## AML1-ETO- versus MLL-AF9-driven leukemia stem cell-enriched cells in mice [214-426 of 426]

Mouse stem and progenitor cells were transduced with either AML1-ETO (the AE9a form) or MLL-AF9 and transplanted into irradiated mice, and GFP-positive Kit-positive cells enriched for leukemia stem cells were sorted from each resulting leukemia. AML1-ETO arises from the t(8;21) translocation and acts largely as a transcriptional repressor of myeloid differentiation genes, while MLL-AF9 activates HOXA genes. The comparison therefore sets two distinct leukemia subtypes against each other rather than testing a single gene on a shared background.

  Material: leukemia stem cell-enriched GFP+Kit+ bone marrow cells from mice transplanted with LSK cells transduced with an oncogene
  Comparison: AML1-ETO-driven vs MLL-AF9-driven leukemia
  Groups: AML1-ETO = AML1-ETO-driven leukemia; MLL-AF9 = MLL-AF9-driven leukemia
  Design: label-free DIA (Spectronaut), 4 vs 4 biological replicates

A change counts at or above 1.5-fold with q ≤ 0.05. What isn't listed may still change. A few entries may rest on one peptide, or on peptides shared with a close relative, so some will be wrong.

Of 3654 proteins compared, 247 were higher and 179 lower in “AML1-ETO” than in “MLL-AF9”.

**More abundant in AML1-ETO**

| Gene name | Accession | Protein | Fold | Replicates agreeing |
| --- | --- | --- | --- | --- |
| Epb41l2 | O70318 | Band 4.1-like protein 2 | 2.7-fold | 4/4 |
| Igkc | P01837 | Immunoglobulin kappa constant | 2.7-fold | 4/4 |
| H1-0 | P10922 | Histone H1.0 | 2.7-fold | 4/4 |
| Ppt1 | O88531 | Palmitoyl-protein thioesterase 1 | 2.7-fold | 4/4 |
| Map7d1 | A2AJI0 | MAP7 domain-containing protein 1 | 2.7-fold | 4/4 |
| Oat | P29758 | Ornithine aminotransferase, mitochondrial | 2.7-fold | 4/4 |
| Gng5 | Q80SZ7 | Guanine nucleotide-binding protein G(I)/G(S)/G(O) subunit gamma-5 | 2.6-fold | 4/4 |
| Msn | P26041 | Moesin | 2.6-fold | 4/4 |
| Myef2 | Q8C854 | Myelin expression factor 2 | 2.6-fold | 4/4 |
| Gfm1 | Q8K0D5 | Elongation factor G, mitochondrial | 2.5-fold | 4/4 |
| Gltp | Q9JL62 | Glycolipid transfer protein | 2.5-fold | 4/4 |
| Sdhb | Q9CQA3 | Succinate dehydrogenase [ubiquinone] iron-sulfur subunit, mitochondrial | 2.5-fold | 4/4 |
| Mcl1 | P97287 | Induced myeloid leukemia cell differentiation protein Mcl-1 homolog | 2.5-fold | 4/4 |
| Pip4k2a | O70172 | Phosphatidylinositol 5-phosphate 4-kinase type-2 alpha | 2.5-fold | 4/4 |
| Pfkp | Q9WUA3 | ATP-dependent 6-phosphofructokinase, platelet type | 2.5-fold | 4/4 |
| Necap2 | Q9D1J1 | Adaptin ear-binding coat-associated protein 2 | 2.4-fold | 4/4 |
| Itgal | P24063 | Integrin alpha-L | 2.4-fold | 4/4 |
| Hsd17b4 | P51660 | Peroxisomal multifunctional enzyme type 2 | 2.4-fold | 4/4 |
| Adam9 | Q61072 | Disintegrin and metalloproteinase domain-containing protein 9 | 2.4-fold | 4/4 |
| Mavs | Q8VCF0 | Mitochondrial antiviral-signaling protein | 2.4-fold | 4/4 |
| Cst3 | P21460 | Cystatin-C | 2.4-fold | 4/4 |
| Arl6ip5 | Q8R5J9 | PRA1 family protein 3 | 2.3-fold | 4/4 |
| Tnfaip8l2 | Q9D8Y7 | Tumor necrosis factor alpha-induced protein 8-like protein 2 | 2.3-fold | 4/4 |
| Gls | D3Z7P3 | Glutaminase kidney isoform, mitochondrial | 2.3-fold | 4/4 |
| Rassf4 | Q8CB96 | Ras association domain-containing protein 4 | 2.3-fold | 4/4 |
| Gbp3 | Q61107 | Guanylate-binding protein 3 | 2.3-fold | 4/4 |
| Smtn | Q921U8 | Smoothelin | 2.2-fold | 4/4 |
| Pdlim5 | Q8CI51 | PDZ and LIM domain protein 5 | 2.2-fold | 4/4 |
| Arhgap30 | Q640N3 | Rho GTPase-activating protein 30 | 2.2-fold | 4/4 |
| Snx2 | Q9CWK8 | Sorting nexin-2 | 2.2-fold | 4/4 |
| Smarcc1 | P97496 | SWI/SNF complex subunit SMARCC1 | 2.2-fold | 4/4 |
| Slc16a1 | P53986 | Monocarboxylate transporter 1 | 2.2-fold | 4/4 |
| Blvrb | Q923D2 | Flavin reductase (NADPH) | 2.2-fold | 4/4 |
| Akr1b7 | P21300 | Aldo-keto reductase family 1 member B7 | 2.2-fold | 4/4 |
| Vwa5a | Q99KC8 | von Willebrand factor A domain-containing protein 5A | 2.2-fold | 4/4 |
| Mrps10 | Q80ZK0 | Small ribosomal subunit protein uS10m | 2.2-fold | 4/4 |
| Irgm1 | Q60766 | Immunity-related GTPase family M protein 1 | 2.2-fold | 4/4 |
| Spag9 | Q58A65 | C-Jun-amino-terminal kinase-interacting protein 4 | 2.2-fold | 4/4 |
| Ndufs8 | Q8K3J1 | NADH dehydrogenase [ubiquinone] iron-sulfur protein 8, mitochondrial | 2.2-fold | 4/4 |
| Ehd4 | Q9EQP2 | EH domain-containing protein 4 | 2.2-fold | 4/4 |
| Tf | Q921I1 | Serotransferrin | 2.2-fold | 4/4 |
| Hycc1 | Q6P9N1 | Hyccin | 2.1-fold | 4/4 |
| Septin2 | P42208 | Septin-2 | 2.1-fold | 4/4 |
| Got2 | P05202 | Aspartate aminotransferase, mitochondrial | 2.1-fold | 4/4 |
| H2-K1 | P01901 | H-2 class I histocompatibility antigen, K-B alpha chain | 2.1-fold | 4/4 |
| Manbal | Q9D8X0 | Protein MANBAL | 2.1-fold | 4/4 |
| Prdx3 | P20108 | Thioredoxin-dependent peroxide reductase, mitochondrial | 2.1-fold | 4/4 |
| Kpna4 | O35343 | Importin subunit alpha-3 | 2.1-fold | 4/4 |
| Tap2 | P36371 | Antigen peptide transporter 2 | 2-fold | 4/4 |
| Ap2m1 | P84091 | AP-2 complex subunit mu | 2-fold | 4/4 |
| B2m | P01887 | Beta-2-microglobulin | 2-fold | 4/4 |
| Pmpcb | Q9CXT8 | Mitochondrial-processing peptidase subunit beta | 2-fold | 4/4 |
| Slc3a2 | P10852 | Amino acid transporter heavy chain SLC3A2 | 2-fold | 4/4 |
| Cndp2 | Q9D1A2 | Cytosolic non-specific dipeptidase | 2-fold | 4/4 |
| Rbms1 | Q91W59 | RNA-binding motif, single-stranded-interacting protein 1 | 2-fold | 4/4 |
| Snx6 | Q6P8X1 | Sorting nexin-6 | 2-fold | 4/4 |
| Ap2a2 | P17427 | AP-2 complex subunit alpha-2 | 2-fold | 4/4 |
| Arhgap25 | Q8BYW1 | Rho GTPase-activating protein 25 | 1.9-fold | 4/4 |
| H2-D1 | P01899 | H-2 class I histocompatibility antigen, D-B alpha chain | 1.9-fold | 4/4 |
| Emc3 | Q99KI3 | ER membrane protein complex subunit 3 | 1.9-fold | 4/4 |
| Hspa9 | P38647 | Stress-70 protein, mitochondrial | 1.9-fold | 4/4 |
| Ccdc47 | Q9D024 | PAT complex subunit CCDC47 | 1.9-fold | 4/4 |
| Ndufs6 | P52503 | NADH dehydrogenase [ubiquinone] iron-sulfur protein 6, mitochondrial | 1.9-fold | 4/4 |
| Ndufs1 | Q91VD9 | NADH-ubiquinone oxidoreductase 75 kDa subunit, mitochondrial | 1.9-fold | 4/4 |
| Alb | P07724 | Albumin | 1.9-fold | 4/4 |
| Cox7a2 | P48771 | Cytochrome c oxidase subunit 7A2, mitochondrial | 1.9-fold | 4/4 |
| Nmi | O35309 | N-myc-interactor | 1.9-fold | 4/4 |
| Syk | P48025 | Tyrosine-protein kinase SYK | 1.9-fold | 4/4 |
| Slc39a8 | Q91W10 | Metal cation symporter ZIP8 | 1.9-fold | 4/4 |
| Cnp | P16330 | 2',3'-cyclic-nucleotide 3'-phosphodiesterase | 1.9-fold | 4/4 |
| Ctsa | P16675 | Lysosomal protective protein | 1.9-fold | 4/4 |
| Sumf1 | Q8R0F3 | Formylglycine-generating enzyme | 1.9-fold | 4/4 |
| Sec61b | Q9CQS8 | Protein transport protein Sec61 subunit beta | 1.9-fold | 4/4 |
| Svil | Q8K4L3 | Supervillin | 1.9-fold | 4/4 |
| Apool | Q78IK4 | MICOS complex subunit Mic27 | 1.8-fold | 4/4 |
| Dnm1l | Q8K1M6 | Dynamin-1-like protein | 1.8-fold | 4/4 |
| Nucks1 | Q80XU3 | Nuclear ubiquitous casein and cyclin-dependent kinase substrate 1 | 1.8-fold | 4/4 |
| Pex14 | Q9R0A0 | Peroxisomal membrane protein PEX14 | 1.8-fold | 4/4 |
| Manf | Q9CXI5 | Mesencephalic astrocyte-derived neurotrophic factor | 1.8-fold | 4/4 |
| Pck2 | Q8BH04 | Phosphoenolpyruvate carboxykinase [GTP], mitochondrial | 1.8-fold | 4/4 |
| Tap1 | P21958 | Antigen peptide transporter 1 | 1.8-fold | 4/4 |
| Atp5pd | Q9DCX2 | ATP synthase peripheral stalk subunit d, mitochondrial | 1.8-fold | 4/4 |
| Ndufa7 | Q9Z1P6 | NADH dehydrogenase [ubiquinone] 1 alpha subcomplex subunit 7 | 1.8-fold | 4/4 |
| Me2 | Q99KE1 | NAD-dependent malic enzyme, mitochondrial | 1.8-fold | 4/4 |
| Rbm27 | Q5SFM8 | RNA-binding protein 27 | 1.8-fold | 4/4 |
| Sar1a | P36536 | Small COPII coat GTPase SAR1A | 1.8-fold | 4/4 |
| Map1lc3a/Map1lc3b | Q91VR7 | Microtubule-associated protein 1 light chain 3 alpha | 1.8-fold | 3/3 |
| Rrbp1 | Q99PL5 | Ribosome-binding protein 1 | 1.8-fold | 4/4 |
| Letm1 | Q9Z2I0 | Mitochondrial proton/calcium exchanger protein | 1.8-fold | 4/4 |
| Csk | P41241 | Tyrosine-protein kinase CSK | 1.8-fold | 4/4 |
| Pycr2 | Q922Q4 | Pyrroline-5-carboxylate reductase 2 | 1.8-fold | 4/4 |
| Por | P37040 | NADPH--cytochrome P450 reductase | 1.8-fold | 4/4 |
| Anxa6 | P14824 | Annexin A6 | 1.8-fold | 4/4 |
| Zyx | Q62523 | Zyxin | 1.8-fold | 4/4 |
| Xpnpep1 | Q6P1B1 | Xaa-Pro aminopeptidase 1 | 1.7-fold | 4/4 |
| Clip1 | Q922J3 | CAP-Gly domain-containing linker protein 1 | 1.7-fold | 4/4 |
| Ndufa5 | Q9CPP6 | NADH dehydrogenase [ubiquinone] 1 alpha subcomplex subunit 5 | 1.7-fold | 4/4 |
| Ogdh | Q60597 | 2-oxoglutarate dehydrogenase complex component E1 | 1.7-fold | 4/4 |
| Fh | P97807 | Fumarate hydratase, mitochondrial | 1.7-fold | 4/4 |
| Hspe1 | Q64433 | 10 kDa heat shock protein, mitochondrial | 1.7-fold | 4/4 |
| Lemd3 | Q9WU40 | Inner nuclear membrane protein Man1 | 1.7-fold | 4/4 |
| Prdx2 | Q61171 | Peroxiredoxin-2 | 1.7-fold | 4/4 |
| Ndufc2 | Q9CQ54 | NADH dehydrogenase [ubiquinone] 1 subunit C2 | 1.7-fold | 4/4 |
| Atp2b1 | G5E829 | Plasma membrane calcium-transporting ATPase 1 | 1.7-fold | 4/4 |
| Idh2 | P54071 | Isocitrate dehydrogenase [NADP], mitochondrial | 1.7-fold | 4/4 |
| Cox6c | Q9CPQ1 | Cytochrome c oxidase subunit 6C | 1.7-fold | 4/4 |
| Cct7 | P80313 | T-complex protein 1 subunit eta | 1.7-fold | 4/4 |
| Ankar | A2RT91 | Ankyrin and armadillo repeat-containing protein | 1.7-fold | 4/4 |
| Grpel1 | Q99LP6 | GrpE protein homolog 1, mitochondrial | 1.7-fold | 4/4 |
| Sec11a | Q9R0P6 | Signal peptidase complex catalytic subunit SEC11A | 1.7-fold | 4/4 |
| Exosc4 | Q921I9 | Exosome complex component RRP41 | 1.7-fold | 4/4 |
| Clptm1 | Q8VBZ3 | Putative lipid scramblase CLPTM1 | 1.6-fold | 4/4 |
| Jagn1 | Q5XKN4 | Protein jagunal homolog 1 | 1.6-fold | 4/4 |
| Fkbp15 | Q6P9Q6 | FK506-binding protein 15 | 1.6-fold | 4/4 |
| Pdia4 | P08003 | Protein disulfide-isomerase A4 | 1.6-fold | 4/4 |
| Rab35 | Q6PHN9 | Ras-related protein Rab-35 | 1.6-fold | 4/4 |
| Immt | Q8CAQ8 | MICOS complex subunit Mic60 | 1.6-fold | 4/4 |
| Gadd45gip1 | Q9CR59 | Large ribosomal subunit protein mL64 | 1.6-fold | 4/4 |
| Lrrfip1 | Q3UZ39 | Leucine-rich repeat flightless-interacting protein 1 | 1.6-fold | 4/4 |
| Cox4i1 | P19783 | Cytochrome c oxidase subunit 4 isoform 1, mitochondrial | 1.6-fold | 4/4 |
| Las1l | A2BE28 | Ribosomal biogenesis protein LAS1L | 1.6-fold | 4/4 |
| Surf6 | P70279 | Surfeit locus protein 6 | 1.6-fold | 4/4 |
| Ptprc | P06800 | Receptor-type tyrosine-protein phosphatase C | 1.6-fold | 4/4 |
| Atp5f1b | P56480 | ATP synthase F(1) complex catalytic subunit beta, mitochondrial | 1.6-fold | 4/4 |
| Hadh | Q61425 | Hydroxyacyl-coenzyme A dehydrogenase, mitochondrial | 1.6-fold | 4/4 |
| Sucla2 | Q9Z2I9 | Succinate--CoA ligase [ADP-forming] subunit beta, mitochondrial | 1.5-fold | 4/4 |
| Atp5pb | Q9CQQ7 | ATP synthase peripheral stalk subunit b, mitochondrial | 1.5-fold | 4/4 |
| Cox6b1 | P56391 | Cytochrome c oxidase subunit 6B1 | 1.5-fold | 4/4 |
| Ndufb11 | O09111 | NADH dehydrogenase [ubiquinone] 1 beta subcomplex subunit 11, mitochondrial | 1.5-fold | 4/4 |
| Ndufb5 | Q9CQH3 | NADH dehydrogenase [ubiquinone] 1 beta subcomplex subunit 5, mitochondrial | 1.5-fold | 4/4 |
| Idh1 | O88844 | Isocitrate dehydrogenase [NADP] cytoplasmic | 1.5-fold | 4/4 |
| Uqcrc2 | Q9DB77 | Cytochrome b-c1 complex subunit 2, mitochondrial | 1.5-fold | 4/4 |

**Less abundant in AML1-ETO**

| Gene name | Accession | Description | Fold | Replicates agreeing |
| --- | --- | --- | --- | --- |
| Phpt1 | Q9DAK9 | 14 kDa phosphohistidine phosphatase | 2-fold | 4/4 |
| Btbd3 | P58545 | BTB/POZ domain-containing protein 3 | 2-fold | 4/4 |
| Pcp4l1 | Q6W8Q3 | Purkinje cell protein 4-like protein 1 | 2-fold | 2/2 |
| Impa1 | O55023 | Inositol monophosphatase 1 | 2-fold | 4/4 |
| Hsdl2 | Q2TPA8 | Hydroxysteroid dehydrogenase-like protein 2 | 2-fold | 4/4 |
| Vps26b | Q8C0E2 | Vacuolar protein sorting-associated protein 26B | 2-fold | 4/4 |
| Nceh1 | Q8BLF1 | Neutral cholesterol ester hydrolase 1 | 2-fold | 4/4 |
| Tom1 | O88746 | Target of Myb1 membrane trafficking protein | 2-fold | 4/4 |
| Foxp1 | P58462 | Forkhead box protein P1 | 2-fold | 4/4 |
| Pwp1 | Q99LL5 | Periodic tryptophan protein 1 homolog | 2-fold | 4/4 |
| Impa2 | Q91UZ5 | Inositol monophosphatase 2 | 2-fold | 4/4 |
| Prkcb | P68404 | Protein kinase C beta type | 2-fold | 4/4 |
| Fli1 | P26323 | Friend leukemia integration 1 transcription factor | 2-fold | 4/4 |
| Pgd | Q9DCD0 | 6-phosphogluconate dehydrogenase, decarboxylating | 2-fold | 4/4 |
| Stim1 | P70302 | Stromal interaction molecule 1 | 1.9-fold | 4/4 |
| Gpd2 | Q64521 | Glycerol-3-phosphate dehydrogenase, mitochondrial | 1.9-fold | 4/4 |
| Nudt5 | Q9JKX6 | ADP-sugar pyrophosphatase | 1.9-fold | 4/4 |
| Rfc1 | P35601 | Replication factor C subunit 1 | 1.9-fold | 4/4 |
| Mcm2 | P97310 | DNA replication licensing factor MCM2 | 1.9-fold | 4/4 |
| Mcm3 | P25206 | DNA replication licensing factor MCM3 | 1.9-fold | 4/4 |
| Sptbn1 | Q62261 | Spectrin beta chain, non-erythrocytic 1 | 1.9-fold | 4/4 |
| Elf1 | Q60775 | ETS-related transcription factor Elf-1 | 1.9-fold | 4/4 |
| Arhgef6 | Q8K4I3 | Rho guanine nucleotide exchange factor 6 | 1.9-fold | 4/4 |
| Pik3r1 | P26450 | Phosphatidylinositol 3-kinase regulatory subunit alpha | 1.9-fold | 4/4 |
| Uap1l1 | Q3TW96 | UDP-N-acetylhexosamine pyrophosphorylase-like protein 1 | 1.9-fold | 4/4 |
| Crot | Q9DC50 | Peroxisomal carnitine O-octanoyltransferase | 1.9-fold | 4/4 |
| Gmip | Q6PGG2 | GEM-interacting protein | 1.9-fold | 4/4 |
| Nrm | Q8VC65 | Nurim | 1.8-fold | 4/4 |
| Hsd17b11 | Q9EQ06 | Estradiol 17-beta-dehydrogenase 11 | 1.8-fold | 4/4 |
| Arhgap27 | A2AB59 | Rho GTPase-activating protein 27 | 1.8-fold | 4/4 |
| Flnc | Q8VHX6 | Filamin-C | 1.8-fold | 4/4 |
| Xpo5 | Q924C1 | Exportin-5 | 1.8-fold | 4/4 |
| Flna | Q8BTM8 | Filamin-A | 1.8-fold | 4/4 |
| Ide | Q9JHR7 | Insulin-degrading enzyme | 1.8-fold | 4/4 |
| Ap3s1 | Q9DCR2 | AP-3 complex subunit sigma-1 | 1.8-fold | 4/4 |
| Aldh2 | P47738 | Aldehyde dehydrogenase, mitochondrial | 1.8-fold | 4/4 |
| Retreg2 | Q6NS82 | Reticulophagy regulator 2 | 1.8-fold | 4/4 |
| Tbc1d2b | Q3U0J8 | TBC1 domain family member 2B | 1.8-fold | 4/4 |
| Eml2 | Q7TNG5 | Echinoderm microtubule-associated protein-like 2 | 1.8-fold | 4/4 |
| Card9 | A2AIV8 | Caspase recruitment domain-containing protein 9 | 1.8-fold | 4/4 |
| Zdhhc20 | Q5Y5T1 | Palmitoyltransferase ZDHHC20 | 1.8-fold | 3/3 |
| Abr | Q5SSL4 | Active breakpoint cluster region-related protein | 1.8-fold | 4/4 |
| Coa3 | Q9D2R6 | Cytochrome c oxidase assembly factor 3 homolog, mitochondrial | 1.7-fold | 4/4 |
| Ptgs1 | P22437 | Prostaglandin G/H synthase 1 | 1.7-fold | 4/4 |
| Prkacb | P68181 | cAMP-dependent protein kinase catalytic subunit beta | 1.7-fold | 4/4 |
| Anxa11 | P97384 | Annexin A11 | 1.7-fold | 4/4 |
| Isyna1 | Q9JHU9 | Inositol-3-phosphate synthase 1 | 1.7-fold | 4/4 |
| Rsu1 | Q01730 | Ras suppressor protein 1 | 1.7-fold | 4/4 |
| Pcna | P17918 | Proliferating cell nuclear antigen | 1.7-fold | 4/4 |
| Hmga1 | P17095 | High mobility group protein HMG-I/HMG-Y | 1.7-fold | 4/4 |
| Mcu | Q3UMR5 | Calcium uniporter protein, mitochondrial | 1.7-fold | 4/4 |
| Mapre2 | Q8R001 | Microtubule-associated protein RP/EB family member 2 | 1.7-fold | 4/4 |
| Tsc22d4 | Q9EQN3 | TSC22 domain family protein 4 | 1.7-fold | 4/4 |
| Rac1 | P63001 | Ras-related C3 botulinum toxin substrate 1 | 1.7-fold | 4/4 |
| Vamp8 | O70404 | Vesicle-associated membrane protein 8 | 1.7-fold | 4/4 |
| Grk2 | Q99MK8 | Beta-adrenergic receptor kinase 1 | 1.7-fold | 4/4 |
| Hsdl1 | Q8BTX9 | Inactive hydroxysteroid dehydrogenase-like protein 1 | 1.7-fold | 4/4 |
| Rhog | P84096 | Rho-related GTP-binding protein RhoG | 1.7-fold | 4/4 |
| Hp1bp3 | Q3TEA8 | Heterochromatin protein 1-binding protein 3 | 1.7-fold | 4/4 |
| Frg1 | P97376 | Protein FRG1 | 1.7-fold | 4/4 |
| S100a11 | P50543 | Protein S100-A11 | 1.6-fold | 4/4 |
| Rabif | Q91X96 | Guanine nucleotide exchange factor MSS4 | 1.6-fold | 4/4 |
| Cnn2 | Q08093 | Calponin-2 | 1.6-fold | 4/4 |
| Rab3d | P35276 | Ras-related protein Rab-3D | 1.6-fold | 4/4 |
| Hacl1 | Q9QXE0 | 2-hydroxyacyl-CoA lyase 1 | 1.6-fold | 4/4 |
| Tagln2 | Q9WVA4 | Transgelin-2 | 1.6-fold | 4/4 |
| Pak2 | Q8CIN4 | Serine/threonine-protein kinase PAK 2 | 1.6-fold | 4/4 |
| H2bc7/H2bc3/Hist1h2bp | P10853 | Histone H2B type 1-F/J/L | 1.6-fold | 4/4 |
| Psme3ip1 | Q91WE2 | PSME3-interacting protein | 1.6-fold | 4/4 |
| Kif11 | Q6P9P6 | Kinesin-like protein KIF11 | 1.6-fold | 4/4 |
| Glyr1 | Q922P9 | Cytokine-like nuclear factor N-PAC | 1.6-fold | 4/4 |
| Taldo1 | Q93092 | Transaldolase | 1.6-fold | 4/4 |
| Ywhaz | P63101 | 14-3-3 protein zeta/delta | 1.6-fold | 4/4 |
| Cfl2 | P45591 | Cofilin-2 | 1.6-fold | 4/4 |
| Hagh | Q99KB8 | Hydroxyacylglutathione hydrolase, mitochondrial | 1.6-fold | 4/4 |
| Mapk14 | P47811 | Mitogen-activated protein kinase 14 | 1.6-fold | 4/4 |
| Tubg1/Tubg2 | P83887 | Tubulin gamma-1 chain | 1.6-fold | 4/4 |
| Hprt1 | P00493 | Hypoxanthine-guanine phosphoribosyltransferase | 1.6-fold | 4/4 |
| Rab9a | Q9R0M6 | Ras-related protein Rab-9A | 1.6-fold | 4/4 |
| Ufc1 | Q9CR09 | Ubiquitin-fold modifier-conjugating enzyme 1 | 1.5-fold | 4/4 |
| Gsdmd | Q9D8T2 | Gasdermin-D | 1.5-fold | 4/4 |